ROHU_029382 Spectrin alpha non-erythrocytic 1 isoform X4 in Labeo rohita [A0A498LWN5]

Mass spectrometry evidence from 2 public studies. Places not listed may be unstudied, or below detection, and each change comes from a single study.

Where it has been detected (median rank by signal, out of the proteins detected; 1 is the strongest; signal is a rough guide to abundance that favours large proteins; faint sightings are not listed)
- intestine [#5 of 2000 (1 study)]
- kidney [#12 of 820 (1 study)]
- kidney (Labeo rohita with Edwardsiella tarda) [#13 of 660 (1 study)]